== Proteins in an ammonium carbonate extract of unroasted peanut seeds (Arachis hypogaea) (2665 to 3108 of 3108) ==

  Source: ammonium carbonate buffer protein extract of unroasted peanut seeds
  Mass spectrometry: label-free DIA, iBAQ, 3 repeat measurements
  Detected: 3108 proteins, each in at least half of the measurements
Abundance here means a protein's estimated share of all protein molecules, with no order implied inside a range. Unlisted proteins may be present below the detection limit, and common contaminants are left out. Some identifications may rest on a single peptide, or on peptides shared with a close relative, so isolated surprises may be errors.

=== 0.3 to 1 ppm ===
id	protein
A0A444WQS6	Aminotransferase-like plant mobile domain-containing protein
A0A444WSY0	Uncharacterized protein
A0A444WYJ5	Glyoxysomal processing protease, glyoxysomal
A0A444X0E4	GDSL esterase/lipase
A0A444X2T3	Selenoprotein F
A0A444X9H8	RING-type domain-containing protein
A0A444X9I1	SHSP domain-containing protein
A0A444XAX7	non-specific serine/threonine protein kinase
A0A444XCN6	Pre-mRNA-splicing factor
A0A444XDE6	Lipoxygenase
A0A444XDW8	3-hydroxyisobutyryl-CoA hydrolase
A0A444XDZ4	Calycin-like protein
A0A444XEU6	Malic enzyme
A0A444XJ44	Ubiquitin thioesterase OTU
A0A444XNT7	RRM domain-containing protein
A0A444XPD7	CLP protease regulatory subunit CLPX3
A0A444XPR7	ADP-ribosylation factor-like protein
A0A444XQL3	Glycolipid transfer protein
A0A444XRB4	Exocyst subunit Exo70 family protein
A0A444XSD6	Exocyst complex component Sec8
A0A444XT48	Exocyst complex component SEC5
A0A444XTP1	CBM20 domain-containing protein
A0A444XUY4	Macrophage erythroblast attacher
A0A444XV81	Multicopper oxidase
A0A444XVJ6	FAD-binding domain-containing protein
A0A444XW34	sulfate adenylyltransferase
A0A444XYA9	LisH domain-containing protein
A0A444XYL1	mRNA-decapping enzyme-like protein
A0A444Y7B0	Uncharacterized protein
A0A444Y8K7	Peroxidase
A0A444Y9K2	MHD domain-containing protein
A0A444YF00	Citrate synthase
A0A444YFX5	Endoplasmic reticulum vesicle transporter N-terminal domain-containing protein
A0A444YG49	L-ascorbate oxidase
A0A444YH75	C3H1-type domain-containing protein
A0A444YHX0	DNA gyrase subunit B
A0A444YI73	RRM domain-containing protein
A0A444YKN6	Exportin-4
A0A444YN74	Catabolite repression protein creC
A0A444YNQ3	histidine--tRNA ligase
A0A444YPS8	Aberrant root formation protein
A0A444YRE4	60S ribosomal protein L10P insertion domain-containing protein
A0A444YT63	Cytidyltransferase-like domain-containing protein
A0A444YVH7	DUF1350 domain-containing protein
A0A444YW01	peptidylprolyl isomerase
A0A444YWB5	U-box domain-containing protein
A0A444YWI2	TF-B3 domain-containing protein
A0A444YYV6	Elongation factor Ts, mitochondrial
A0A444Z1S2	Beta-amylase
A0A444Z325	Cullin family profile domain-containing protein
A0A444Z804	K Homology domain-containing protein
A0A444Z848	hydroxymethylbilane synthase
A0A444Z9Z3	Tetratricopeptide SHNi-TPR domain-containing protein
A0A444ZBH4	Nucleotide exchange factor Fes1 domain-containing protein
A0A444ZBH5	CG-1 domain-containing protein
A0A444ZCN6	starch synthase
A0A444ZCU5	Pyrophosphate--fructose 6-phosphate 1-phosphotransferase subunit beta
A0A444ZFN0	Pectinesterase
A0A444ZLV0	Uncharacterized protein
A0A444ZQ93	Small ribosomal subunit protein uS17c
A0A444ZQE3	Pentatricopeptide repeat-containing protein
A0A444ZRP6	Bifunctional inhibitor/plant lipid transfer protein/seed storage helical domain-containing protein
A0A444ZU92	THO complex subunit 2
A0A444ZVW0	Nicastrin
A0A444ZWA7	Folylpolyglutamate synthase
A0A444ZWG6	Nudix hydrolase domain-containing protein
A0A445A368	Phosphotransferase
A0A445A3P5	Peptide-N4-(N-acetyl-beta-glucosaminyl)asparagine amidase A
A0A445A6G1	Importin subunit alpha
A0A445A810	Protein arginine methyltransferase NDUFAF7
A0A445A868	HECT-type E3 ubiquitin transferase
A0A445A8B8	Enoyl reductase (ER) domain-containing protein
A0A445A9L7	Uncharacterized protein
A0A445A9S8	Protein kinase domain-containing protein
A0A445ABD6	DEAD-box ATP-dependent RNA helicase
A0A445ABH8	C2 domain-containing protein
A0A445AF32	Protein CHROMATIN REMODELING
A0A445AGM3	NADP-dependent oxidoreductase domain-containing protein
A0A445AKD2	PHD finger protein ALFIN-LIKE
A0A445ALV1	UBX domain-containing protein
A0A445ALZ0	AB hydrolase-1 domain-containing protein
A0A445AMI6	DEAD-box ATP-dependent RNA helicase
A0A445ASD4	Uncharacterized protein
A0A445AVH1	Lipocalin/cytosolic fatty-acid binding domain-containing protein
A0A445AVM0	Major facilitator superfamily (MFS) profile domain-containing protein
A0A445AWC6	DUF7906 domain-containing protein
A0A445AWH6	Acetate/butyrate--CoA ligase AAE7, peroxisomal
A0A445AZ17	Agmatine deiminase
A0A445B4Z6	Neurochondrin
A0A445BAC1	CSN8/PSMD8/EIF3K domain-containing protein
A0A445BCW2	Dolichyl-diphosphooligosaccharide--protein glycosyltransferase subunit 1
A0A445BEA7	ACT domain-containing protein ACR
A0A445BEF4	Ferredoxin
A0A445BEP9	Uncharacterized protein
A0A445BKV1	Importin subunit alpha
A0A445BQZ7	Uncharacterized protein
A0A445BSA3	ACB domain-containing protein
A0A445BSL7	Pentatricopeptide repeat-containing protein
A0A445CDW2	Glycosyltransferase
A0A445CEQ5	Defective in cullin neddylation protein
A0A445CIR7	Calcium-transporting ATPase
A0A445DIS9	peroxidase
A0A445E523	Uncharacterized protein
A0A445ETR1	Methylenetetrahydrofolate reductase
Ahy_A01g000346	Uncharacterized protein
Ahy_A01g000988	Uncharacterized protein
Ahy_A01g001166	Ubiquitin-like protease family profile domain-containing protein
Ahy_A01g001767	Pectinesterase
Ahy_A01g004093	Arf-GAP domain-containing protein
Ahy_A02g005651	40S ribosomal protein
Ahy_A02g007106	NADP-dependent oxidoreductase domain-containing protein
Ahy_A03g011406	Delta-1-pyrroline-5-carboxylate synthase
Ahy_A03g011984	RNA cytidine acetyltransferase
Ahy_A03g012559	Glutathione S-transferase
Ahy_A03g015044	Alpha,alpha-trehalose-phosphate synthase
Ahy_A04g017157	glucan endo-1,3-beta-D-glucosidase
Ahy_A04g017680	Aldose 1-epimerase
Ahy_A04g020321	Pyruvate kinase
Ahy_A04g020981	Uncharacterized protein
Ahy_A05g022651	Glutamate decarboxylase
Ahy_A06g026665	C2 domain-containing protein
Ahy_A06g027576	Peptidyl-prolyl cis-trans isomerase
Ahy_A06g027863	Heat shock cognate 70 kDa protein
Ahy_A07g031001	N-acetyltransferase domain-containing protein
Ahy_A07g032525	PX domain-containing protein
Ahy_A07g033768	Dipeptidylpeptidase IV N-terminal domain-containing protein
Ahy_A07g036209	MMS19 nucleotide excision repair protein
Ahy_A08g037925	Acetyltransferase
Ahy_A08g039831	ADP/ATP translocase
Ahy_A08g039975	Ras-related protein
Ahy_A08g040170	Ubiquitin carboxyl-terminal hydrolase
Ahy_A08g040227	LanC-like protein
Ahy_A08g040268	Proton pump-interactor
Ahy_A08g040719	SUI1 domain-containing protein
Ahy_A09g042704	Coatomer subunit alpha
Ahy_A10g047038	Choline kinase N-terminal domain-containing protein
Ahy_A10g050770	UDP-glycosyltransferases domain-containing protein
Ahy_A10g050816	CG-1 domain-containing protein
Ahy_B01g054119	MI domain-containing protein
Ahy_B03g063056	Tropinone reductase
Ahy_B03g063189	SHSP domain-containing protein
Ahy_B03g065336	Strictosidine synthase conserved region domain-containing protein
Ahy_B03g066338	2,4-dienoyl-CoA reductase [(3E)-enoyl-CoA-producing]
Ahy_B04g073171	EF-hand domain-containing protein
Ahy_B06g080698	Carbohydrate-binding-like fold protein
Ahy_B06g082363	Adenosine kinase
Ahy_B06g083844	Pterin-binding domain-containing protein
Ahy_B07g086710	Flavoprotein domain-containing protein
Ahy_B07g088588	Serine/threonine-protein phosphatase 5
Ahy_B07g088948	Uncharacterized protein
Ahy_B09g099275	Hypoxanthine phosphoribosyltransferase
Ahy_B10g101335	CSN8/PSMD8/EIF3K domain-containing protein
Ahy_B10g101837	Alpha-galactosidase
Ahy_B10g102796	Coronatine-insensitive protein
Ahy_B10g104718	Copper transport protein
Ahy_B10g106157	glutamate dehydrogenase
Ahy_Scaffold1g107380	TFIIS N-terminal domain-containing protein
DS421_19g636730	Cinnamoyl-CoA reductase
phyB	Phytochrome

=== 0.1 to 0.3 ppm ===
id	protein name
A0A444WMV1	threonine synthase
A0A444WNK9	Nuclear matrix constituent protein 1-like protein
A0A444WQ76	AAA+ ATPase domain-containing protein
A0A444WRX2	AAA+ ATPase domain-containing protein
A0A444WS02	CNH domain-containing protein
A0A444WT21	Helicase C-terminal domain-containing protein
A0A444WTB0	Acetyltransferase
A0A444WUP7	DNA-directed RNA polymerase subunit
A0A444WVK1	PCI domain-containing protein
A0A444WXA7	non-specific serine/threonine protein kinase
A0A444WYW9	Dynamin-related protein 3A
A0A444X065	Uncharacterized protein
A0A444X0H2	Translation initiation factor IF-2, mitochondrial
A0A444X149	Uncharacterized protein
A0A444X486	RRM domain-containing protein
A0A444X7N7	Pantothenate kinase 2
A0A444X849	Starch synthase catalytic domain-containing protein
A0A444X8I7	CSC1-like protein HYP1
A0A444X9B2	Translation initiation factor eIF2B subunit delta
A0A444XAW5	BAT2 N-terminal domain-containing protein
A0A444XBH4	KH domain-containing protein
A0A444XCC0	Uncharacterized protein
A0A444XCV2	IAA-amino acid hydrolase ILR1-like
A0A444XDA0	Peptidase M20 dimerisation domain-containing protein
A0A444XDZ6	Protein ROOT HAIR DEFECTIVE 3 homolog
A0A444XK01	Lon N-terminal domain-containing protein
A0A444XP13	SWIM-type domain-containing protein
A0A444XPV1	Cryptochrome
A0A444XR09	biotin synthase
A0A444XT78	TOG domain-containing protein
A0A444XTQ2	ABC-type xenobiotic transporter
A0A444XUA9	Calumenin
A0A444XVE4	RING-type domain-containing protein
A0A444XVX1	Acireductone dioxygenase
A0A444XX98	DUF7733 domain-containing protein
A0A444Y1G8	Actin-related protein
A0A444Y1M5	Clu domain-containing protein
A0A444Y3Z4	Protein kinase domain-containing protein
A0A444Y4J4	Nuclear pore protein
A0A444Y5E9	Chorein N-terminal domain-containing protein
A0A444Y881	UDP-glucuronate decarboxylase
A0A444Y8B2	xanthine dehydrogenase
A0A444YAX1	Asparagine synthetase [glutamine-hydrolyzing]
A0A444YE95	T-complex protein 1 subunit eta
A0A444YEB7	3-oxo-5-alpha-steroid 4-dehydrogenase C-terminal domain-containing protein
A0A444YG99	FYVE-type domain-containing protein
A0A444YIX5	RNA helicase
A0A444YJA2	Uncharacterized protein
A0A444YK29	Lipoxygenase
A0A444YL18	Tubulin gamma chain
A0A444YQ51	Transcription elongation factor spt6
A0A444YQF6	Histone-lysine N-methyltransferase
A0A444YRF8	DUF2470 domain-containing protein
A0A444YRH9	YTH domain-containing family protein
A0A444YS81	V-type proton ATPase subunit C
A0A444YV62	Trafficking protein particle complex II-specific subunit
A0A444YVV4	3'-5' exonuclease domain-containing protein
A0A444YVX5	Pre-mRNA-processing protein
A0A444YWM1	Flavodoxin-like domain-containing protein
A0A444Z102	Nucleolar protein 56
A0A444Z1K4	GPN-loop GTPase 3
A0A444Z1R9	Peptidase S59 domain-containing protein
A0A444Z2R0	Autophagy-related protein
A0A444Z301	Cytochrome P450
A0A444Z3G4	RING-type domain-containing protein
A0A444Z420	5'-deoxynucleotidase
A0A444Z4E0	Probable 6-phosphogluconolactonase
A0A444Z6Q6	Uncharacterized protein
A0A444Z897	Dynamin-type G domain-containing protein
A0A444ZAX7	FYVE-type domain-containing protein
A0A444ZC06	thiamine phosphate synthase
A0A444ZHT4	Transmembrane protein
A0A444ZJY6	Uncharacterized protein
A0A444ZL37	Protein RETICULATA-RELATED 3
A0A444ZT46	HECT-type E3 ubiquitin transferase
A0A444ZTG5	Endoplasmic reticulum vesicle transporter C-terminal domain-containing protein
A0A444ZU43	EF-hand domain-containing protein
A0A444ZUE3	glucan endo-1,3-beta-D-glucosidase
A0A444ZUE9	Macro domain-containing protein
A0A444ZUI9	Protein HGH1 homolog
A0A444ZUV6	Single-stranded DNA-binding protein
A0A444ZVZ3	Inositol-1,3,4-trisphosphate 5/6-kinase
A0A444ZWK3	Trafficking protein particle complex subunit
A0A444ZWL3	mannose-1-phosphate guanylyltransferase
A0A444ZY94	UVR domain-containing protein
A0A445A0T1	Vacuolar protein sorting-associated protein 54 C-terminal domain-containing protein
A0A445A219	Methyltransferase FkbM domain-containing protein
A0A445A935	Beta-glucosidase
A0A445AGU3	Intron-binding protein aquarius
A0A445AIZ7	acetyl-CoA C-acyltransferase
A0A445AJL2	uracil phosphoribosyltransferase
A0A445AJS2	Vacuolar protein sorting-associated protein 11 homolog
A0A445AKW9	CTLH domain-containing protein
A0A445API4	Tr-type G domain-containing protein
A0A445AV40	SET domain-containing protein
A0A445AVJ4	SRP54-type proteins GTP-binding domain-containing protein
A0A445AW01	CTLH domain-containing protein
A0A445AWE8	DNA replication licensing factor MCM2
A0A445AWG7	CG-1 domain-containing protein
A0A445AX45	pyruvate, phosphate dikinase
A0A445AXE2	Uncharacterized protein
A0A445AXZ0	F-box domain-containing protein
A0A445AY64	Nudix hydrolase domain-containing protein
A0A445AYG9	Uncharacterized protein
A0A445B4U1	AAA+ ATPase domain-containing protein
A0A445BSC9	Dipeptidyl peptidase
A0A445BSJ4	Matrin-type domain-containing protein
A0A445CI63	Bulb-type lectin domain-containing protein
A0A445CI75	phosphoenolpyruvate carboxylase
A0A445CM52	poly(A)-specific ribonuclease
A0A445CM56	Uncharacterized protein
A0A445CUQ5	Dynamin-related protein 1E
A0A445D3C1	Transmembrane protein
A0A445D7C3	Cysteine synthase
A0A445DFH3	PHD finger protein ALFIN-LIKE
A0A445DIP8	Serine/threonine-protein phosphatase 6 regulatory subunit
A0A445E763	HhH-GPD domain-containing protein
A0A445EML7	Synaptotagmin
Ahy_A01g004455	Alpha-1,4 glucan phosphorylase
Ahy_A02g005526	Serine/threonine protein phosphatase 2A regulatory subunit
Ahy_A02g005670	phosphoribosylamine--glycine ligase
Ahy_A02g008395	Phytocyanin domain-containing protein
Ahy_A03g010261	Small ribosomal subunit protein mS35 mitochondrial conserved domain-containing protein
Ahy_A03g010298	Fe2OG dioxygenase domain-containing protein
Ahy_A03g010752	Eukaryotic peptide chain release factor GTP-binding subunit
Ahy_A03g011010	Pyruvate dehydrogenase E1 component subunit alpha
Ahy_A03g014735	Uncharacterized protein
Ahy_A03g016954	Vacuolar protein sorting-associated protein
Ahy_A04g018817	Uncharacterized protein
Ahy_A04g020162	C2 domain-containing protein
Ahy_A04g020455	CCD97-like C-terminal domain-containing protein
Ahy_A05g021745	Glutathione reductase
Ahy_A05g022162	Importin N-terminal domain-containing protein
Ahy_A05g022514	ABC transporter domain-containing protein
Ahy_A05g023197	Protein kinase domain-containing protein
Ahy_A05g023881	Cleavage and polyadenylation specificity factor subunit 1
Ahy_A05g025425	DNA polymerase lambda
Ahy_A06g027013	C3H1-type domain-containing protein
Ahy_A07g031422	PH domain-containing protein
Ahy_A07g034018	Abscisic acid receptor PYL8
Ahy_A07g036420	non-specific serine/threonine protein kinase
Ahy_A07g037425	Ent-kaurene oxidase
Ahy_A08g041172	Alpha-mannosidase
Ahy_A09g046049	Glycylpeptide N-tetradecanoyltransferase
Ahy_A09g046590	N-alpha-acetyltransferase
Ahy_A10g047800	Alpha-mannosidase
Ahy_A10g047953	Uncharacterized protein
Ahy_A10g048848	Enoyl reductase (ER) domain-containing protein
Ahy_B01g051423	EF-hand domain-containing protein
Ahy_B02g059782	Tryptophan synthase beta chain-like PALP domain-containing protein
Ahy_B03g061920	ENTH domain-containing protein
Ahy_B03g063066	protein-serine/threonine phosphatase
Ahy_B03g063996	HMA domain-containing protein
Ahy_B03g066409	dolichol kinase
Ahy_B04g069882	histidinol dehydrogenase
Ahy_B05g075007	Phosphatase PP2A regulatory subunit A/Splicing factor 3B subunit 1-like HEAT repeat domain-containing protein
Ahy_B05g077509	Pyruvate kinase
Ahy_B05g079634	Cytochrome P450
Ahy_B06g080360	glutamate synthase (ferredoxin)
Ahy_B06g080558	Exocyst complex component
Ahy_B06g081203	NADP-dependent oxidoreductase domain-containing protein
Ahy_B06g084328	Ricin B lectin domain-containing protein
Ahy_B06g086057	Exocyst complex component Sec3 PIP2-binding N-terminal domain-containing protein
Ahy_B08g093429	J domain-containing protein
Ahy_B09g099986	TIP41-like protein
Ahy_B10g100660	NAD(+) diphosphatase
Ahy_B10g102348	Lipoyl-binding domain-containing protein
Gly1	Gly1
MT2d	Metallothionein-like protein
rbcL	Ribulose-1,5-bisphosphate carboxylase/oxygenase large subunit
UGT71K1	Glycosyltransferase

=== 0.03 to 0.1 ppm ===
id	protein
A0A0A1ESG0	Actin
A0A0B6W1Z3	non-specific serine/threonine protein kinase
A0A444WPU8	Carboxypeptidase
A0A444WVF3	RINT1-like protein
A0A444WWA3	Trafficking protein particle complex subunit 11 domain-containing protein
A0A444WX44	MACPF domain-containing protein
A0A444X4X8	Transmembrane protein
A0A444X7M2	DExH-box ATP-dependent RNA helicase DExH14
A0A444XJL5	Aminopeptidase P N-terminal domain-containing protein
A0A444XVD2	F-box/LRR-repeat protein
A0A444XYC1	Nuclear pore complex protein NUP205
A0A444XYN5	Thioredoxin domain-containing protein
A0A444XZA6	MHD1 domain-containing protein
A0A444YEA3	Aldehyde oxidase
A0A444YG33	Ubiquitin-like domain-containing protein
A0A444YHZ6	Beta-amyrin 11-oxidase
A0A444YIJ3	FAM192A/Fyv6 N-terminal domain-containing protein
A0A444YSV7	Protoporphyrinogen oxidase
A0A444YTF1	MI domain-containing protein
A0A444YZ35	DUF1421 domain-containing protein
A0A444Z027	Spermidine hydroxycinnamoyl transferase
A0A444ZD91	Tudor domain-containing protein
A0A444ZNF9	NADP-dependent oxidoreductase domain-containing protein
A0A444ZRR0	DYW domain-containing protein
A0A444ZUC3	Nucleoporin Nup133/Nup155-like N-terminal domain-containing protein
A0A444ZVN2	Beta-catenin-like protein 1 N-terminal domain-containing protein
A0A444ZVS1	60S ribosomal export protein NMD3
A0A445A1K3	Uncharacterized protein
A0A445A240	RNA helicase
A0A445A335	Malic enzyme N-terminal domain-containing protein
A0A445A495	Thiamine thiazole synthase, chloroplastic
A0A445A6R4	Purple acid phosphatase
A0A445A719	Glycerol-3-phosphate dehydrogenase
A0A445A903	RRM domain-containing protein
A0A445ADI1	CCR4-NOT transcription complex subunit
A0A445ADN7	RmlD-like substrate binding domain-containing protein
A0A445ADQ1	Thioesterase domain-containing protein
A0A445AGV1	AIG1-type G domain-containing protein
A0A445AKR4	MPN domain-containing protein
A0A445AZ69	ABC transporter B family member
A0A445BGF2	Conserved oligomeric Golgi complex subunit 1
A0A445BGX7	ATP-dependent 6-phosphofructokinase
A0A445CEB1	AMP-dependent synthetase/ligase domain-containing protein
A0A445CSF4	Peptidase A1 domain-containing protein
A0A445E741	Glycosyl hydrolase family 13 catalytic domain-containing protein
Ahy_A01g000218	Ninja-family protein
Ahy_A03g011527	SHSP domain-containing protein
Ahy_A06g029154	60S ribosomal protein L6
Ahy_A07g032883	Glycosyltransferase
Ahy_A07g036625	HECT-type E3 ubiquitin transferase
Ahy_A09g043970	Uncharacterized protein
Ahy_A10g050997	Ubiquitin thioesterase
Ahy_A10g051175	GDSL esterase/lipase
Ahy_B03g068340	Cystatin domain-containing protein
Ahy_B06g085494	RING finger and CHY zinc finger domain-containing protein
Ahy_B07g088353	Molybdopterin biosynthesis protein CNX1
Ahy_B09g100242	Cytochrome P450
Ahy_B10g106119	AAA+ ATPase domain-containing protein
Ahy_B10g106216	Uncharacterized protein
Ahy_Scaffold1g107046	Intermembrane lipid transfer protein VPS13 C-terminal domain-containing protein

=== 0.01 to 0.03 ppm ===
gene or accession	description
A0A191UJ49	ATP synthase subunit beta, chloroplastic
A0A444X742	tRNA (guanine-N(7)-)-methyltransferase
A0A444Y7E5	Histone deacetylase domain-containing protein
A0A444YHQ5	TFIIB-type domain-containing protein
A0A444Z321	Protein arginine N-methyltransferase PRMT10
A0A444Z7Z3	Late embryogenesis abundant protein
A0A444ZQW5	ER membrane protein complex subunit 10
A0A444ZUX8	Anaphase-promoting complex subunit 2
A0A445AJ78	Metallothionein-like protein
A0A445AQZ3	Casein kinase II subunit alpha
A0A445BAQ8	Heat shock 70 kDa protein, mitochondrial
A0A445DB33	DSBA-like thioredoxin domain-containing protein
A0A445E577	Nicalin
Ahy_A03g010684	Uncharacterized protein
Ahy_A03g012296	Knottin scorpion toxin-like domain-containing protein
Ahy_A03g012490	HMA domain-containing protein
Ahy_A03g013456	60S ribosomal protein L32-1
Ahy_A06g029061	AP complex subunit sigma
Ahy_B03g062943	Uncharacterized protein
Ahy_B03g064956	Cupin type-1 domain-containing protein
Ahy_B04g072611	Alpha/beta hydrolase fold-3 domain-containing protein
Ahy_B10g104199	Protein kinase domain-containing protein
Ahy_Scaffold1g107126	3-dehydroquinate synthase

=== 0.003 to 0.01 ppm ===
gene or accession	name
A0A444WR09	Uncharacterized protein
A0A444X796	Pseudouridine-5'-phosphate glycosidase
A0A444XG10	U1 small nuclear ribonucleoprotein C
A0A444XX24	Aspartokinase
A0A444YA76	Phosphoglycerate mutase-like protein
A0A444YV80	Sulfhydryl oxidase
A0A444ZB65	RRM domain-containing protein
A0A444ZUV5	DUF569 domain-containing protein
A0A445A1C2	U6 snRNA-associated Sm-like protein LSm1
A0A445ALU2	Arp2/3 complex 34 kDa subunit
A0A445AW54	PH domain-containing protein
A0A445B6C0	RRM domain-containing protein
Ahy_A03g011570	Pentatricopeptide repeat-containing protein
Ahy_A06g027407	Protein YIP
Ahy_A09g044335	Proteasome subunit beta
Ahy_Scaffold1g107436	Gamma-glutamylcyclotransferase family protein

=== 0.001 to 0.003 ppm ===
id	protein name
A0A444YLI1	Ubiquinol-cytochrome c chaperone domain-containing protein
A0A444YPJ2	Glucosamine 6-phosphate N-acetyltransferase
A0A444ZTS8	USP domain-containing protein
Ahy_A05g024897	Low-density receptor-like protein
Ahy_B06g084447	Phosphoribosyl-AMP cyclohydrolase domain-containing protein
Ahy_B06g085728	Enhancer of rudimentary homolog

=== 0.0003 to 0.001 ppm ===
id	description
A0A444YKQ7	J domain-containing protein
A0A444ZT69	Resistance protein
A0A445A0J1	Uncharacterized protein
Ahy_B03g068296	H15 domain-containing protein

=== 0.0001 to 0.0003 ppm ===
id	name
A0A444X3C2	HTH OST-type domain-containing protein
A0A444Z6F5	SAM domain-containing protein
Ahy_A03g011041	AD domain-containing protein

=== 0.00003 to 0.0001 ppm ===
gene or accession	description
A0A444XBH5	Protein FAM136A
A0A445CFK9	Histone H2A/H2B/H3 domain-containing protein